# Homo sapiens Procollagen C-endopeptidase enhancer 1 (PCOLCE) (entries 1 to 212 of 425)

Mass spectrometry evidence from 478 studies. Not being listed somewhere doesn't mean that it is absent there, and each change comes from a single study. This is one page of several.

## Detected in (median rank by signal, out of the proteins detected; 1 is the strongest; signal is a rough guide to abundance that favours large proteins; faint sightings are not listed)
  NP/inner annulus fibrosus — no. 41 of 990 (1 study)
  inner annulus fibrosus — no. 42 of 970 (1 study)
  amniotic fluid — no. 56 of 1700 (2 studies, 47 to 66)
  nucleus pulposus — no. 41 of 830 (1 study)
  outer annulus fibrosus — no. 61 of 1500 (1 study)
  aortic valve — no. 130 of 3800 (1 study)
  dentin — no. 24 of 120 (1 study)
  intervertebral disc — no. 110 of 1400 (1 study)
  sonicate fluid — no. 190 of 2700 (1 study)
  mitral valve — no. 180 of 1900 (2 studies, 150 to 210)
  cartilage — no. 110 of 620 (1 study)
  cerebrospinal fluid — no. 120 of 720 (32 studies, middle half 100 to 150)
  aqueous humor — no. 160 of 740 (6 studies, 150 to 190)
  stem cell-derived cardiomyocyte aggregates — no. 380 of 4000 (1 study)
  bone marrow-derived mesenchymal stromal cells — no. 160 of 650 (1 study)
  carotid artery — no. 300 of 2200 (1 study)
  articular cartilage middle zone — no. 67 of 110 (1 study)
  Tig120 fibroblasts — no. 390 of 3500 (1 study)
  urine — no. 220 of 930 (14 studies, middle half 160 to 290)
  articular cartilage — no. 180 of 630 (3 studies, 57 to 290)
  tooth dentine — no. 79 of 120 (1 study)
  synovial membrane — no. 620 of 7000 (1 study)
  pancreatic tumor — no. 540 of 5100 (4 studies, 500 to 830)
  synovial fluid — no. 150 of 400 (2 studies, 140 to 170)
  meninges — no. 450 of 3100 (1 study)
  carotid atherosclerotic plaque — no. 460 of 3000 (2 studies, 380 to 530)
  intervertebral disc (Homo sapiens with Mycobacterium tuberculosis) — no. 310 of 1400 (1 study)
  cultured adipocytes — no. 640 of 6000 (1 study)
  skin — no. 450 of 2900 (11 studies, middle half 220 to 630)
  surgical drain fluid — no. 350 of 1700 (1 study)
  lentoid bodies — no. 790 of 8700 (1 study)
  lymph — no. 140 of 250 (1 study)
  vitreous humor — no. 220 of 560 (3 studies, 200 to 340)
  liver metastasis — no. 790 of 7000 (1 study)
  follicular fluid — no. 300 of 980 (1 study)
  iPSC-derived podocytes — no. 580 of 3400 (1 study)
  seroma fluid — no. 140 of 210 (1 study)
  lymph node perfusate — no. 390 of 1500 (1 study)
  dental pulp stem cells — no. 680 of 4400 (1 study)
  thoracic aorta — no. 850 of 6800 (1 study)
  mesangial cells — no. 850 of 6800 (1 study)
  femoral artery — no. 630 of 3600 (1 study)
  wound fluid — no. 290 of 750 (1 study)
  mural thrombus — no. 450 of 1700 (1 study)
  drain fluid — no. 410 of 1500 (1 study)
  HFFF2 cells — no. 890 of 6700 (1 study)
  1BR3-hTERT cells — no. 950 of 7400 (1 study)
  dermis — no. 480 of 1800 (2 studies, 320 to 640)
  skull bone marrow — no. 760 of 4300 (1 study)
  pleura — no. 860 of 5500 (1 study)
  choroid plexus organoids — no. 950 of 6300 (1 study)
  blood serum — no. 260 of 460 (10 studies, middle half 200 to 310)
  gastric tumor stroma — no. 480 of 1500 (1 study)
  blood plasma — no. 280 of 520 (16 studies, middle half 260 to 300)
  oral squamous cell carcinoma — no. 820 of 4600 (1 study)
  skull — no. 800 of 4200 (2 studies, 540 to 1100)
  NCH82 cells — no. 640 of 2600 (1 study)
  muscle-tendon tissue — no. 690 of 3000 (1 study)
  uterosacral ligament — no. 380 of 870 (1 study)
  mesenchymal stem cells — no. 1000 of 6300 (3 studies, 710 to 1200)
  breast — no. 660 of 2600 (5 studies, 250 to 890)
  uterine fluid — no. 660 of 2400 (1 study)
  abdominal aorta — no. 340 of 600 (1 study)
  infrarenal aorta — no. 680 of 2300 (1 study)
  SK-N-SH cells — no. 830 of 3300 (1 study)
  dermal fibroblasts — no. 1100 of 5700 (8 studies, middle half 760 to 1400)
  dental pulp — no. 440 of 870 (1 study)
  pancreatic tumor stroma — no. 670 of 1900 (1 study)
  pancreatic stroma — no. 1100 of 5300 (1 study)
  bronchoalveolar lavage fluid — no. 590 of 1400 (2 studies, 550 to 630)
  mammary gland — no. 480 of 950 (1 study)
  coronary artery — no. 480 of 880 (1 study)
  skin fibroblasts — no. 1100 of 4300 (8 studies, middle half 880 to 1800)
  ovarian carcinoma — no. 1100 of 4400 (1 study)
  gingival fibroblasts (Homo sapiens with Human alphaherpesvirus 1) — no. 1200 of 5200 (1 study)
  SaOS-2 cells — no. 1300 of 5400 (2 studies, 200 to 2300)
  teratoma — no. 1000 of 3400 (1 study)
  left atrium — no. 1300 of 5300 (1 study)
  decidua — no. 790 of 1900 (1 study)
  HFFF-TERT fibroblasts — no. 1500 of 6900 (2 studies, 1300 to 1700)
  olfactory neuroepithelial cells — no. 990 of 2900 (1 study)
  TIG-3 cells — no. 1500 of 6700 (1 study)
  fibroblasts — no. 1500 of 6800 (5 studies, 670 to 1800)
  ovarian tumor — no. 1600 of 7300 (3 studies, 1600 to 2500)
  olfactory mucosa — no. 1100 of 3300 (1 study)
  3D bone model — no. 1100 of 3300 (1 study)
  trigeminal ganglion — no. 920 of 2300 (1 study)
  BE(2)-C cells — no. 1700 of 7400 (1 study)
  tumor — no. 1500 of 6200 (1 study)
  cytotrophoblast progenitor cells — no. 1000 of 2900 (1 study)
  dermal interstitial fluid — no. 700 of 1300 (1 study)
  HFF cells infected with parasites (Toxoplasma gondii with Homo sapiens) — no. 1200 of 4000 (1 study)
  right atrial appendage — no. 1200 of 3900 (1 study)
  SK-N-SH cells (Homo sapiens with West Nile virus) — no. 1100 of 3200 (1 study)
  colon — no. 1500 of 5800 (2 studies, 1100 to 1900)
  ovary — no. 1200 of 3600 (2 studies, 1000 to 1300)
  colon submucosa/wall — no. 1100 of 3000 (1 study)
  aortic smooth muscle cells — no. 1500 of 5300 (1 study)
  medulloblastoma — no. 1800 of 7700 (2 studies, 1700 to 1900)
  lung — no. 1500 of 5300 (6 studies, 720 to 2600)
  head and neck squamous cell carcinoma tumor — no. 2000 of 9200 (1 study)
  medulloblastoma tumor — no. 1900 of 8300 (1 study)
  left ventricle myocardium — no. 1100 of 2800 (1 study)
  iPSC-derived cardioids — no. 1400 of 4600 (1 study)
  lung tumor — no. 1600 of 5700 (4 studies, 830 to 4600)
  nasal mucosa — no. 1400 of 4000 (1 study)
  SH-SY5Y cells — no. 1800 of 7000 (15 studies, middle half 1400 to 3000)
  fibroblasts (Homo sapiens with Murine respirovirus) — no. 1900 of 7300 (1 study)
  MRC-5 cells — no. 1700 of 5900 (1 study)
  fibroblastic foci — no. 1000 of 2000 (2 studies, 630 to 1400)
  urinary bladder — no. 1500 of 4600 (1 study)
  bile duct — no. 1500 of 4600 (1 study)
  A2780 cells — no. 1900 of 7300 (3 studies, 1800 to 2600)
  IMR-90 cells — no. 2000 of 7500 (1 study)
  epidermis of skin equivalent — no. 1400 of 3700 (1 study)
  BJ-5ta cells — no. 1800 of 6400 (1 study)
  SGBS preadipocytes — no. 1200 of 2600 (1 study)
  metastatic pancreatic ductal adenocarcinoma tumor — no. 1900 of 7000 (1 study)
  chorionic villi — no. 910 of 1500 (1 study)
  bone marrow mesenchymal progenitor cells — no. 1400 of 3500 (1 study)
  adipose-derived stem cells — no. 1300 of 3100 (1 study)
  synovial fibroblasts — no. 1900 of 6000 (1 study)
  hepatic stellate cells — no. 2000 of 6400 (1 study)
  gingiva — no. 930 of 1400 (1 study)
  bone marrow stromal stem cells — no. 1500 of 3700 (1 study)
  foreskin fibroblasts — no. 1300 of 3000 (3 studies, 1300 to 1400)
  HFFF-TERT fibroblasts (Homo sapiens with human cytomegalovirus) — no. 1900 of 5800 (1 study)
  breast tumor — no. 1400 of 3200 (5 studies, 660 to 2300)
  temporal artery — no. 1600 of 4200 (1 study)
  cancer-associated fibroblasts — no. 2100 of 6700 (2 studies, 1600 to 2600)
  HFFF-TERT fibroblasts (Homo sapiens with Vaccinia virus) — no. 2200 of 6900 (2 studies)
  iPSC-derived astrocytes — no. 2200 of 6900 (2 studies, 1600 to 2700)
  cardiac microtissues — no. 1400 of 2800 (1 study)
  hTERT-BJ-5ta fibroblasts — no. 1300 of 2300 (1 study)
  oral squamous cell carcinoma tissue — no. 1100 of 1700 (1 study)
  heart — no. 1800 of 4400 (2 studies, 580 to 2900)
  SK-N-SH cells (Homo sapiens with Japanese encephalitis virus) — no. 1500 of 3200 (1 study)
  occipital artery — no. 1700 of 4200 (1 study)
  MRC-5 cells (Homo sapiens with Simian adenovirus Y25 with Severe acute respiratory syndrome coronavirus 2) — no. 2000 of 5900 (1 study)
  SK-N-SH cells (Homo sapiens with Severe acute respiratory syndrome coronavirus 2) — no. 1800 of 4600 (1 study)
  DAOY cells — no. 2100 of 5900 (2 studies, 1900 to 2200)
  skeletal muscle — no. 1500 of 3000 (3 studies, 1200 to 2100)
  gastric tumor tissue immune cells — no. 1100 of 1600 (1 study)
  tear fluid — no. 1400 of 2700 (4 studies, 940 to 2100)
  prostate — no. 1400 of 2500 (2 studies)
  bone marrow mesenchymal stromal cells — no. 1900 of 4800 (2 studies, 1500 to 2400)
  NLF cells — no. 1700 of 3600 (1 study)
  articular chondrocytes — no. 2400 of 7200 (1 study)
  subcutaneous adipose tissue — no. 2000 of 4800 (2 studies, 1300 to 2600)
  fibroblasts (Homo sapiens with Human betaherpesvirus 5) — no. 2400 of 6900 (1 study)
  brainstem organoids — no. 1600 of 3000 (1 study)
  midbrain organoids — no. 2300 of 6300 (1 study)
  craniopharyngioma — no. 2100 of 5300 (1 study)
  melanoma — no. 2300 of 6100 (2 studies, 1500 to 3100)
  HFF-1 cells — no. 2000 of 4700 (4 studies, 1400 to 2400)
  anus — no. 1500 of 2600 (1 study)
  SK-N-BE(2) cells — no. 2500 of 6800 (2 studies, 2000 to 3000)
  bone marrow mesenchymal stem cells — no. 2300 of 5500 (2 studies, 2200 to 2300)
  skeletal muscle myotubes — no. 1800 of 3400 (2 studies, 1800 to 1900)
  liver spheroids — no. 2400 of 5900 (1 study)
  right atrium — no. 2300 of 5200 (2 studies, 2200 to 2300)
  thrombus — no. 1500 of 2300 (1 study)
  interventricular septum — no. 2400 of 5400 (1 study)
  pancreatic neuroendocrine neoplasm — no. 2800 of 7000 (1 study)
  pancreas — no. 2800 of 6400 (2 studies, 2200 to 3400)
  kidney tubular epithelial cells — no. 3300 of 9200 (1 study)
  DKFZ-BT40 cells — no. 2600 of 5600 (1 study)
  HFF-1 cells (Homo sapiens with Monkeypox virus) — no. 1900 of 3000 (1 study)
  cerebral organoids — no. 3000 of 7500 (3 studies, 2800 to 4800)
  osteoblasts — no. 3000 of 7100 (1 study)
  colon mucosa — no. 2400 of 4600 (2 studies, 2100 to 2800)
  Hs 578T cells — no. 2700 of 5600 (2 studies, 2100 to 3300)
  HPNE cells — no. 2500 of 4900 (1 study)
  colorectal tumor — no. 2300 of 4000 (5 studies, 1500 to 2900)
  left ventricle — no. 2700 of 5600 (4 studies, 2000 to 3100)
  pelvis — no. 2700 of 5400 (1 study)
  placenta barrier model — no. 3100 of 7000 (1 study)
  coronary artery smooth muscle cells — no. 2200 of 3600 (2 studies, 1900 to 2600)
  pelvis bone marrow — no. 2800 of 5500 (1 study)
  NBL-S cells — no. 2400 of 3900 (1 study)
  H4 cells — no. 2700 of 5100 (1 study)
  meibomian gland carcinoma cells — no. 2400 of 3800 (1 study)
  1321N1 cells — no. 4100 of 11000 (1 study)
  tonsil — no. 2400 of 3600 (2 studies, 1400 to 3300)
  exocrine pancreas parenchyma — no. 3000 of 5900 (1 study)
  cardiac fibroblasts — no. 2500 of 3900 (1 study)
  kidney organoids — no. 2300 of 3400 (1 study)
  kidney tubulointerstitium — no. 3400 of 6800 (1 study)
  liver — no. 3000 of 5300 (6 studies, 1800 to 4700)
  iPSC-derived macrophages — no. 4000 of 9100 (1 study)
  osteosarcoma cells — no. 3500 of 7100 (1 study)
  cancer cell lines — no. 3600 of 7300 (1 study)
  Merkel cell carcinoma xenograft tumor (Homo sapiens with Mus musculus) — no. 4300 of 11000 (1 study)
  giant cell tumor of bone cells — no. 3500 of 7000 (1 study)
  MD55A3 cells — no. 3700 of 7700 (1 study)
  Ewing sarcoma xenograft tumors (Homo sapiens with Mus musculus) — no. 3200 of 5600 (1 study)
  DKFZ-BT66 cells — no. 3300 of 5700 (1 study)
  HFFF-TERT fibroblasts (Homo sapiens with Human betaherpesvirus 5) — no. 3600 of 7000 (2 studies, 3300 to 3900)
  vertebra — no. 3300 of 5700 (1 study)
  embryoid bodies — no. 3100 of 4700 (1 study)
  soleus muscle — no. 3500 of 5800 (1 study)
  liver sinusoidal endothelial cells — no. 3800 of 6800 (1 study)
  exocrine pancreas — no. 3800 of 6700 (1 study)
  vertebra bone marrow — no. 3500 of 5400 (1 study)
  Huh7 cells — no. 5000 of 11000 (1 study)
  anterior lens capsule — no. 3700 of 5500 (1 study)
  myocardium — no. 3900 of 6000 (1 study)
  glioblastoma — no. 4800 of 8300 (2 studies, 3100 to 6600)
  embryonic stem cells — no. 5100 of 9000 (1 study)
  U2OS cells — no. 5100 of 8700 (2 studies, 4200 to 6100)
  induced pluripotent stem cells — no. 5700 of 9600 (2 studies, 5300 to 6000)
  HCT116 cells — no. 6200 of 11000 (1 study)